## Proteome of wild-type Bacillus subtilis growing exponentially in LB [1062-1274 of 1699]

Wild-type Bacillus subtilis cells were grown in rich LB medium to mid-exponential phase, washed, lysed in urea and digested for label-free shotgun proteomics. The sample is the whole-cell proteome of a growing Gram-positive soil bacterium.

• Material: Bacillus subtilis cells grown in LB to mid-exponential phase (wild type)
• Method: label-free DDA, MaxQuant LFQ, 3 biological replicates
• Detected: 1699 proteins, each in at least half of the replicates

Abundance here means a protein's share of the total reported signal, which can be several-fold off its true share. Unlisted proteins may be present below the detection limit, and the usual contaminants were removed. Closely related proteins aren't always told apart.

| Gene name | Protein | Abundance (ppm) | Found in |
| --- | --- | --- | --- |
| ywnH | Putative phosphinothricin acetyltransferase YwnH | 39 | 3/3 |
| mntA | Manganese-binding lipoprotein MntA | 39 | 3/3 |
| ytoI | Uncharacterized protein YtoI | 39 | 3/3 |
| sunT | SPbeta prophage-derived sublancin-168-processing and transport ATP-binding protein SunT | 38 | 3/3 |
| mdtP | Multidrug transporter protein MdtP | 38 | 3/3 |
| yncF | Deoxyuridine 5'-triphosphate nucleotidohydrolase YncF | 38 | 3/3 |
| mutY | Adenine DNA glycosylase | 37 | 3/3 |
| yqcF | Immunity protein YqcF | 37 | 3/3 |
| yyaE | Probable oxidoreductase YyaE | 37 | 3/3 |
| sipS | Signal peptidase I S | 37 | 3/3 |
| yxiG | Uncharacterized protein YxiG | 37 | 3/3 |
| buk | Probable butyrate kinase | 37 | 3/3 |
| yknY | Uncharacterized ABC transporter ATP-binding protein YknY | 37 | 3/3 |
| ylbH | Putative rRNA methyltransferase YlbH | 37 | 3/3 |
| thrB | Homoserine kinase | 37 | 3/3 |
| cwlO | Peptidoglycan DL-endopeptidase CwlO | 37 | 3/3 |
| purK | N5-carboxyaminoimidazole ribonucleotide synthase | 37 | 3/3 |
| dat | D-alanine aminotransferase | 37 | 3/3 |
| yheB | UPF0754 membrane protein YheB | 37 | 3/3 |
| rnhB | Ribonuclease HII | 37 | 3/3 |
| mdtR | HTH-type transcriptional repressor MdtR | 37 | 3/3 |
| radA | DNA repair protein RadA | 37 | 3/3 |
| birA | Bifunctional ligase/repressor BirA | 37 | 3/3 |
| yqfW | Putative nucleotidase YqfW | 36 | 3/3 |
| ywpJ | Phosphatase YwpJ | 36 | 3/3 |
| purQ | Phosphoribosylformylglycinamidine synthase subunit PurQ | 36 | 3/3 |
| ydjP | AB hydrolase superfamily protein YdjP | 36 | 3/3 |
| hfq | RNA-binding protein Hfq | 36 | 3/3 |
| galK | Galactokinase | 36 | 3/3 |
| yvyE | IMPACT family member YvyE | 36 | 3/3 |
| alsD | Alpha-acetolactate decarboxylase | 36 | 3/3 |
| prkC | Serine/threonine-protein kinase PrkC | 36 | 3/3 |
| yjbL | UPF0738 protein YjbL | 35 | 3/3 |
| ywfO | Uncharacterized protein YwfO | 35 | 3/3 |
| rsbX | Phosphoserine phosphatase RsbX | 35 | 3/3 |
| yvaG | Uncharacterized oxidoreductase YvaG | 35 | 3/3 |
| acsA | Acetyl-coenzyme A synthetase | 35 | 3/3 |
| ysnB | Probable metallophosphoesterase YsnB | 35 | 3/3 |
| hemA | Glutamyl-tRNA reductase | 35 | 3/3 |
| sbcC | Nuclease SbcCD subunit C | 35 | 3/3 |
| yezE | Uncharacterized HTH-type transcriptional regulator YezE | 35 | 3/3 |
| ydjN | Uncharacterized protein YdjN | 34 | 3/3 |
| iolD | 3D-(3,5/4)-trihydroxycyclohexane-1,2-dione hydrolase | 34 | 3/3 |
| ykqA | Putative gamma-glutamylcyclotransferase YkqA | 34 | 3/3 |
| addB | ATP-dependent helicase/deoxyribonuclease subunit B | 34 | 3/3 |
| yunD | Uncharacterized metallophosphoesterase YunD | 34 | 3/3 |
| spo0F | Sporulation initiation phosphotransferase F | 34 | 3/3 |
| purS | Phosphoribosylformylglycinamidine synthase subunit PurS | 34 | 3/3 |
| recR | Recombination protein RecR | 34 | 3/3 |
| tdh | L-threonine 3-dehydrogenase | 34 | 3/3 |
| tlpB | Methyl-accepting chemotaxis protein TlpB | 34 | 3/3 |
| rbsC | Ribose import permease protein RbsC | 34 | 3/3 |
| yczG | Uncharacterized HTH-type transcriptional regulator YczG | 33 | 3/3 |
| yydK | Uncharacterized HTH-type transcriptional regulator YydK | 33 | 3/3 |
| ydhC | Uncharacterized HTH-type transcriptional regulator YdhC | 33 | 3/3 |
| ylbL | Uncharacterized protein YlbL | 33 | 3/3 |
| yprA | Uncharacterized ATP-dependent helicase YprA | 33 | 3/3 |
| fliK | Probable flagellar hook-length control protein | 33 | 3/3 |
| ybfK | Carboxylesterase YbfK | 33 | 3/3 |
| ypjQ | Uncharacterized protein YpjQ | 33 | 3/3 |
| fliS | Flagellar secretion chaperone FliS | 33 | 3/3 |
| proG | Pyrroline-5-carboxylate reductase 3 | 33 | 3/3 |
| iolC | 5-dehydro-2-deoxygluconokinase | 33 | 3/3 |
| mcsA | Protein-arginine kinase activator protein | 33 | 3/3 |
| yetN | Uncharacterized protein YetN | 33 | 3/3 |
| tagG | Teichoic acid translocation permease protein TagG | 33 | 3/3 |
| yvcP | Uncharacterized transcriptional regulatory protein YvcP | 33 | 3/3 |
| exuR | Probable HTH-type transcriptional repressor ExuR | 33 | 3/3 |
| cutI | Copper-binding protein CutI | 32 | 3/3 |
| yjcS | Uncharacterized protein YjcS | 32 | 3/3 |
| yfiT | Putative metal-dependent hydrolase YfiT | 32 | 3/3 |
| gltB | Glutamate synthase [NADPH] small chain | 32 | 3/3 |
| csrA | Translational regulator CsrA | 32 | 3/3 |
| yitW | Fe-S protein maturation auxiliary factor YitW | 32 | 3/3 |
| ltaS1 | Lipoteichoic acid synthase 1 | 32 | 3/3 |
| ymfC | Uncharacterized HTH-type transcriptional regulator YmfC | 32 | 3/3 |
| fliD | Flagellar hook-associated protein 2 | 32 | 3/3 |
| gamP | PTS system glucosamine-specific EIICBA component | 32 | 3/3 |
| gcvPB | Probable glycine dehydrogenase (decarboxylating) subunit 2 | 32 | 3/3 |
| etfB | Electron transfer flavoprotein subunit beta | 31 | 3/3 |
| nrdR | Transcriptional repressor NrdR | 31 | 3/3 |
| psd | Phosphatidylserine decarboxylase proenzyme | 31 | 3/3 |
| ilvB | Acetolactate synthase large subunit | 31 | 3/3 |
| ydjG | Uncharacterized protein YdjG | 31 | 3/3 |
| msmX | Oligosaccharides import ATP-binding protein MsmX | 31 | 3/3 |
| yhjG | Uncharacterized aromatic compound monooxygenase YhjG | 31 | 3/3 |
| fabHB | Beta-ketoacyl-[acyl-carrier-protein] synthase III 2 | 31 | 3/3 |
| maeN | Na(+)-malate symporter | 31 | 3/3 |
| gmuB | PTS system oligo-beta-mannoside-specific EIIB component | 31 | 3/3 |
| cypB | Bifunctional cytochrome P450/NADPH--P450 reductase 2 | 31 | 3/3 |
| mutM | Formamidopyrimidine-DNA glycosylase | 30 | 3/3 |
| ecfAB | Energy-coupling factor transporter ATP-binding protein EcfA2 | 30 | 3/3 |
| scmP | N-acetylcysteine deacetylase | 30 | 3/3 |
| ydjO | Uncharacterized protein YdjO | 30 | 3/3 |
| ywzC | UPF0741 protein YwzC | 30 | 3/3 |
| sipT | Signal peptidase I T | 30 | 3/3 |
| hemW | Heme chaperone HemW | 30 | 3/3 |
| ftsX | Cell division protein FtsX | 30 | 3/3 |
| fliF | Flagellar M-ring protein | 30 | 3/3 |
| dinB | Protein DinB | 30 | 3/3 |
| yvdT | Uncharacterized HTH-type transcriptional regulator YvdT | 29 | 3/3 |
| ysmB | Uncharacterized HTH-type transcriptional regulator YsmB | 29 | 3/3 |
| yhfO | Uncharacterized N-acetyltransferase YhfO | 29 | 3/3 |
| ltaS2 | Lipoteichoic acid synthase 2 | 29 | 3/3 |
| yesJ | Uncharacterized N-acetyltransferase YesJ | 29 | 3/3 |
| mtlR | Transcriptional regulator MtlR | 29 | 3/3 |
| ydeM | Uncharacterized protein YdeM | 29 | 3/3 |
| yvaV | Putative HTH-type transcriptional regulator YvaV | 29 | 3/3 |
| ykuI | Uncharacterized EAL-domain containing protein YkuI | 29 | 3/3 |
| ycgE | Uncharacterized HTH-type transcriptional regulator YcgE | 29 | 3/3 |
| resE | Sensor histidine kinase ResE | 29 | 3/3 |
| rsiX | Anti-sigma-X factor RsiX | 29 | 3/3 |
| cysC | Probable adenylyl-sulfate kinase | 29 | 3/3 |
| yfhH | Uncharacterized protein YfhH | 29 | 3/3 |
| ypiB | UPF0302 protein YpiB | 29 | 3/3 |
| rsbU | Phosphoserine phosphatase RsbU | 29 | 3/3 |
| yxxD | Immunity protein YxxD | 29 | 2/3 |
| htrA | Serine protease Do-like HtrA | 29 | 3/3 |
| hxlA | 3-hexulose-6-phosphate synthase | 28 | 3/3 |
| yjcF | Uncharacterized N-acetyltransferase YjcF | 28 | 3/3 |
| coaA | Pantothenate kinase | 28 | 3/3 |
| pit | Probable low-affinity inorganic phosphate transporter | 28 | 3/3 |
| comN | Post-transcriptional regulator ComN | 27 | 3/3 |
| bdbA | SPbeta prophage-derived disulfide bond formation protein A | 27 | 3/3 |
| yrrT | Uncharacterized methyltransferase YrrT | 27 | 3/3 |
| ywnB | Uncharacterized protein YwnB | 27 | 3/3 |
| gltC | Transcriptional dual regulator GltC | 27 | 3/3 |
| gmuA | PTS system oligo-beta-mannoside-specific EIIA component | 27 | 3/3 |
| defA | Peptide deformylase 1 | 27 | 3/3 |
| flgK | Flagellar hook-associated protein 1 | 27 | 3/3 |
| rapB | Response regulator aspartate phosphatase B | 27 | 3/3 |
| nadR | Transcription repressor NadR | 27 | 3/3 |
| maeA | NAD-dependent malic enzyme 2 | 27 | 3/3 |
| proH | Pyrroline-5-carboxylate reductase 1 | 27 | 3/3 |
| immR | HTH-type transcriptional regulator ImmR | 27 | 3/3 |
| yfkA | Putative protein YfkA | 27 | 3/3 |
| aimA | Glutamate/serine transporter AimA | 27 | 3/3 |
| ydbS | UPF0699 transmembrane protein YdbS | 26 | 3/3 |
| yqiR | Putative sigma L-dependent transcriptional regulator YqiR | 26 | 3/3 |
| yloC | Endoribonuclease YloC | 26 | 3/3 |
| yonI | SPbeta prophage-derived uncharacterized protein YonI | 26 | 3/3 |
| lytD | Beta-N-acetylglucosaminidase | 26 | 3/3 |
| gamR | HTH-type transcriptional repressor GamR | 26 | 3/3 |
| ywaC | GTP pyrophosphokinase YwaC | 26 | 3/3 |
| iolH | Protein IolH | 26 | 3/3 |
| fliL | Flagellar protein FliL | 26 | 3/3 |
| dnaG | DNA primase | 26 | 3/3 |
| rapJ | Response regulator aspartate phosphatase J | 25 | 3/3 |
| yeaA | Uncharacterized protein YeaA | 25 | 3/3 |
| hisK | Histidinol-phosphatase | 25 | 3/3 |
| yfhJ | Uncharacterized protein YfhJ | 25 | 3/3 |
| mleN | Malate-2H(+)/Na(+)-lactate antiporter | 25 | 3/3 |
| azr | FMN-dependent NADPH-azoreductase | 25 | 3/3 |
| yhzB | Uncharacterized protein YhzB | 25 | 3/3 |
| ywqH | Protein YwqH | 25 | 3/3 |
| yxiM | Uncharacterized esterase YxiM | 25 | 3/3 |
| yvyF | Uncharacterized protein YvyF | 25 | 3/3 |
| thiN | Thiamine pyrophosphokinase | 25 | 3/3 |
| mgsR | Regulatory protein MgsR | 25 | 2/3 |
| yvbI | Uncharacterized protein YvbI | 25 | 3/3 |
| murQ | N-acetylmuramic acid 6-phosphate etherase | 25 | 3/3 |
| cysL | HTH-type transcriptional regulator CysL | 24 | 3/3 |
| besA | Ferri-bacillibactin esterase BesA | 24 | 3/3 |
| yocD | Putative carboxypeptidase YocD | 24 | 3/3 |
| bshB1 | N-acetyl-alpha-D-glucosaminyl L-malate deacetylase 1 | 24 | 3/3 |
| yvcQ | Sensor histidine kinase YvcQ | 24 | 3/3 |
| yusU | Uncharacterized protein YusU | 24 | 3/3 |
| yjqA | Uncharacterized protein YjqA | 24 | 3/3 |
| ylxR | Uncharacterized protein YlxR | 24 | 3/3 |
| xre | HTH-type transcriptional regulator Xre | 24 | 3/3 |
| ytzG | Uncharacterized RNA pseudouridine synthase YtzG | 24 | 3/3 |
| yitH | Uncharacterized N-acetyltransferase YitH | 24 | 3/3 |
| yxeM | Probable amino-acid-binding protein YxeM | 24 | 3/3 |
| ywjA | Uncharacterized ABC transporter ATP-binding protein YwjA | 24 | 3/3 |
| xlyB | N-acetylmuramoyl-L-alanine amidase XlyB | 23 | 3/3 |
| ccdB | Protein CcdB | 23 | 2/3 |
| spoIIIE | DNA translocase SpoIIIE | 23 | 3/3 |
| phoR | Alkaline phosphatase synthesis sensor protein PhoR | 23 | 3/3 |
| ydfG | Uncharacterized protein YdfG | 23 | 3/3 |
| ispD | 2-C-methyl-D-erythritol 4-phosphate cytidylyltransferase | 23 | 3/3 |
| dsdA | Probable D-serine dehydratase | 23 | 3/3 |
| yitS | DegV domain-containing protein YitS | 23 | 3/3 |
| araR | Arabinose metabolism transcriptional repressor | 23 | 3/3 |
| yflK | Uncharacterized protein YflK | 23 | 3/3 |
| atpB | ATP synthase subunit a | 23 | 3/3 |
| cca | CCA-adding enzyme | 23 | 3/3 |
| iolI | Inosose isomerase | 23 | 3/3 |
| yqkB | Uncharacterized protein YqkB | 23 | 3/3 |
| yjhA | Uncharacterized lipoprotein YjhA | 22 | 3/3 |
| ygaC | Nucleoside triphosphate/diphosphate phosphatase | 22 | 3/3 |
| pksL | Polyketide synthase PksL | 22 | 2/3 |
| tseB | Probable cell wall elongation regulator TseB | 22 | 3/3 |
| lytG | Exo-glucosaminidase LytG | 22 | 3/3 |
| ydeS | Uncharacterized HTH-type transcriptional regulator YdeS | 22 | 3/3 |
| cysH | Adenosine 5'-phosphosulfate reductase 1 | 22 | 3/3 |
| argG | Argininosuccinate synthase | 22 | 3/3 |
| mecA | Adapter protein MecA 1 | 22 | 3/3 |
| ynzC | UPF0291 protein YnzC | 22 | 3/3 |
| ytkD | Putative 8-oxo-dGTP diphosphatase YtkD | 22 | 3/3 |
| ybfF | Uncharacterized protein YbfF | 22 | 3/3 |
| yqaE | Uncharacterized HTH-type transcriptional regulator YqaE | 22 | 3/3 |
| rsbQ | Sigma factor SigB regulation protein RsbQ | 22 | 3/3 |
| rnmV | Ribonuclease M5 | 22 | 3/3 |
| yrbE | Uncharacterized oxidoreductase YrbE | 22 | 3/3 |
| rapC | Regulatory protein RapC | 22 | 3/3 |
| ydbM | Putative acyl-CoA dehydrogenase YdbM | 22 | 3/3 |
| menC | o-succinylbenzoate synthase | 22 | 3/3 |
| flhO | Flagellar hook-basal body complex protein FlhO | 21 | 3/3 |
| clpE | ATP-dependent Clp protease ATP-binding subunit ClpE | 21 | 3/3 |
| ywsB | Cell wall-binding protein YwsB | 21 | 3/3 |
| glcD | Glycolate oxidase subunit GlcD | 21 | 3/3 |
| yclP | Petrobactin import ATP-binding protein YclP | 21 | 3/3 |
| nin | DNA-entry nuclease inhibitor | 21 | 3/3 |